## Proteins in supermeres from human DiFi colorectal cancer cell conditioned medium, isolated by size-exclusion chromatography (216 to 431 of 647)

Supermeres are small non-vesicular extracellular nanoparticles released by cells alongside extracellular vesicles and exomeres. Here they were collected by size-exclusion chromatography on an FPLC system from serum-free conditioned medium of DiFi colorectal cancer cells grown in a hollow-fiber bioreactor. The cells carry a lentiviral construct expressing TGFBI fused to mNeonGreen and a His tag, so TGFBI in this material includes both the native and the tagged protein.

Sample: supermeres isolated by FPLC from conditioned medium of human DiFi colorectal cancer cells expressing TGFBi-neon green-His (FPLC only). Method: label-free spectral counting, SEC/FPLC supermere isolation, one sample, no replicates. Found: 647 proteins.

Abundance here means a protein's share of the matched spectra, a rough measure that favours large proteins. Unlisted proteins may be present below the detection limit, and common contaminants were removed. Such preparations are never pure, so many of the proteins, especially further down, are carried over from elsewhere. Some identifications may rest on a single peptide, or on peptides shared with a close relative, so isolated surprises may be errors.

gene	amount (ppm)	known_location
PSAP	1200	lysosome and secreted
TAGLN2	1200	
ERAP1	1200	endoplasmic reticulum
TPM3	1200	cytoplasm and cytoskeleton
DPP4	1200	secreted and cell membrane
CLSTN1	1200	postsynaptic cell membrane and endoplasmic reticulum
G6PD	1200	cytoplasm and cytosol
CST3	1200	secreted
XPO1	1200	cytoplasm and nucleus
GLUL	1100	cytoplasm and cytosol
LMAN2	1100	endoplasmic reticulum and Golgi
AMACR	1100	peroxisome and mitochondrion
TSN	1100	cytoplasm and nucleus
COPE	1100	cytoplasm and Golgi
HPRT1	1100	cytoplasm
DSG2	1100	cell membrane and cell junction
CYRIB	1100	membrane and mitochondrion
KRT18	1100	nucleus and cytoplasm
MYH9	1100	cytoplasm and cytoskeleton
BTD	1100	secreted and extracellular space
COPA	1100	cytoplasm and Golgi
PFN1	1100	cytoplasm and cytoskeleton
FUCA1	1100	lysosome
FAH	1100	
ERO1A	1100	endoplasmic reticulum and Golgi
HSPG2	1100	secreted and extracellular space
CORO1C	1000	cell membrane and cell projection
SOD2	1000	mitochondrion
ASAH1	1000	lysosome and secreted
ECI1	1000	mitochondrion
AK2	1000	mitochondrion
ALCAM	1000	cell membrane and cell projection
HSP90B1	1000	endoplasmic reticulum and sarcoplasmic reticulum lumen
LAP3	1000	cytoplasm
FNTA	1000	
SEPHS1	1000	cell membrane and nucleus
NIF3L1	1000	cytoplasm and nucleus
XRCC6	1000	nucleus and chromosome
NLN	1000	mitochondrion and cytoplasm
ERP44	1000	endoplasmic reticulum
IPO5	1000	cytoplasm and nucleus
H2BC14	1000	nucleus and chromosome
PPP1CA	1000	cytoplasm and nucleus
TSNAX	1000	cytoplasm and perinuclear region
PEBP1	960	cytoplasm
TFRC	960	cell membrane and melanosome
KLK1	960	
FKBP4	960	cytoplasm and cytosol
SSBP1	960	mitochondrion
DDAH1	960	
PSMD2	960	
PDCD6IP	960	cytoplasm and cytosol
IPO9	960	cytoplasm and nucleus
SYNCRIP	960	cytoplasm and microsome
JAG1	960	membrane and cell membrane
PLCB3	960	cytoplasm and membrane
PPIB	960	virion and endoplasmic reticulum
CTSB	960	lysosome and melanosome
GRN	960	secreted and lysosome
WARS1	960	cytoplasm
TLN1	960	cell projection and ruffle membrane
SGSH	960	lysosome
MET	960	membrane and secreted
SERPINF1	960	secreted and melanosome
AKR1A1	960	cytoplasm and cytosol
ANXA3	960	
PLEC	960	cytoplasm and cytoskeleton
ACO2	960	mitochondrion
DTD1	870	nucleus and cytoplasm
ACTR3	870	cytoplasm and cytoskeleton
TARS1	870	cytoplasm
BLMH	870	cytoplasm and cytoplasmic granule
SEC24C	870	cytoplasmic vesicle and copii-coated vesicle membrane
CAPNS1	870	cytoplasm and cell membrane
PTPA	870	cytoplasm and nucleus
ANXA2	870	secreted and extracellular space
ST6GAL1	870	Golgi and secreted
SOD1	870	cytoplasm and nucleus
HEPH	870	basolateral cell membrane
VBP1	870	cytoplasm and nucleus
GLA	870	lysosome
RBBP4	870	nucleus and chromosome
ACOT9	870	mitochondrion
GNPDA2	870	cytoplasm
NUDT5	870	nucleus
PTMA	870	nucleus
H4C1	870	nucleus and chromosome
FBP1	780	
ANP32B	780	nucleus and cytoplasm
GBE1	780	
XRN2	780	nucleus and nucleolus
IFI30	780	secreted and lysosome
PGLS	780	cytoplasm
LGALS4	780	
NUDC	780	cytoplasm and cytoskeleton
ADSS2	780	cytoplasm and mitochondrion
PPP1R7	780	nucleus
CEACAM6	780	cell membrane and apical cell membrane
B4GALT1	780	Golgi and cell membrane
FUCA2	780	secreted
FDPS	780	cytoplasm
CLSTN3	780	postsynaptic cell membrane and endoplasmic reticulum
NQO1	780	cytoplasm and cytosol
CEACAM5	780	cell membrane and apical cell membrane
CAPG	780	nucleus and cytoplasm
GALM	780	cytoplasm
FAHD1	780	mitochondrion and cytoplasm
CANT1	700	endoplasmic reticulum and Golgi
QPRT	700	
HMGCS1	700	cytoplasm
NIBAN2	700	cytoplasm and cytosol
CD46	700	cytoplasmic vesicle and secretory vesicle
CYCS	700	mitochondrion
HARS1	700	cytoplasm
TFG	700	endoplasmic reticulum
ARPC2	700	cytoplasm and cytoskeleton
ISOC2	700	cytoplasm and nucleus
HDHD2	700	
PSPH	700	cytoplasm and cytosol
MSN	700	cell membrane and cytoplasm
SMOC1	700	secreted and extracellular space
UBE2N	700	nucleus and cytoplasm
EPHB4	700	cell membrane
QDPR	700	
CORO1B	700	cytoplasm and cytoskeleton
ACE2	700	secreted and cell membrane
EFNB2	700	cell membrane and cell junction
PFDN6	700	
APLP2	700	cell membrane and nucleus
PFAS	700	cytoplasm
GALNT7	700	Golgi
CTSH	700	lysosome
TUBB	700	cytoplasm and cytoskeleton
STIP1	700	cytoplasm and nucleus
FTO	700	nucleus and cytoplasm
HYOU1	700	endoplasmic reticulum
SEMA4B	700	membrane
XRCC5	700	nucleus and nucleolus
SEMA3A	700	secreted
DCPS	700	cytoplasm and nucleus
CPOX	700	mitochondrion
MINPP1	700	endoplasmic reticulum and secreted
ATRN	700	cell membrane and secreted
ARHGDIA	700	cytoplasm
PGM3	610	
GALNT1	610	Golgi and secreted
PAIP1	610	cytoplasm
THUMPD1	610	
TPT1	610	cytoplasm
GSTO1	610	cytoplasm and cytosol
WDR1	610	cytoplasm and cytoskeleton
MDK	610	secreted
HIBADH	610	mitochondrion
GCLC	610	
NECTIN2	610	cell membrane
EFNB1	610	cell membrane and membrane raft
MSLN	610	cell membrane and Golgi
SF3B3	610	nucleus
PTPN11	610	cytoplasm and nucleus
ENOPH1	610	cytoplasm and nucleus
PGM2L1	610	cytoplasm and cytosol
PDXK	610	cytoplasm and cytosol
BCAM	610	cell membrane
ACTR2	610	cytoplasm and cytoskeleton
EFHD2	610	membrane raft
KYAT1	610	cytoplasm and cytosol
KHDRBS1	610	nucleus and cytoplasm
EPCAM	610	lateral cell membrane and cell junction
CFB	610	secreted and cell surface
EXT2	610	Golgi and endoplasmic reticulum
S100A11	610	cytoplasm and nucleus
REXO2	610	mitochondrion and cytoplasm
NIPSNAP3A	610	cytoplasm and cytosol
PUF60	610	nucleus
NANS	610	
ALAD	610	cytoplasm and cytosol
CALM1	610	cytoplasm and cytoskeleton
EEF1A2	610	endoplasmic reticulum
RGMB	610	cell membrane and membrane raft
YBX1	610	cytoplasm and nucleus
LMNB2	610	nucleus
CAB39	610	cytoplasm
UBA3	610	
RRM2	520	cytoplasm and nucleus
SUPT16H	520	nucleus and chromosome
MYL6	520	
CADM4	520	membrane
DNASE2	520	lysosome
FABP5	520	cytoplasm and nucleus
KPNB1	520	cytoplasm and nucleus
NRP1	520	secreted and mitochondrion
AGA	520	lysosome
RBBP7	520	nucleus
ACTBL2	520	cytoplasm and cytoskeleton
PRSS8	520	cell membrane and secreted
OTUB1	520	cytoplasm
EIF5A	520	cytoplasm and nucleus
EPHB3	520	cell membrane and cell projection
NUCB1	520	Golgi and cytoplasm
JMJD7	520	nucleus and cytoplasm
TXN	520	nucleus and cytoplasm
CAND1	520	cytoplasm and nucleus
TP53I3	520	
LGALS3	520	cytoplasm and nucleus
HNRNPD	520	nucleus and cytoplasm
CTSS	520	lysosome and secreted
AKR1C1	520	cytoplasm and cytosol
RO60	520	cytoplasm
DLG1	520	cell membrane and basolateral cell membrane
SERPINB5	520	secreted and extracellular space
SMS	520	
KPNA3	520	cytoplasm and nucleus
HNRNPR	520	nucleus and microsome
GFUS	520	
HMBS	520	cytoplasm and cytosol
AP1G1	520	Golgi and cytoplasmic vesicle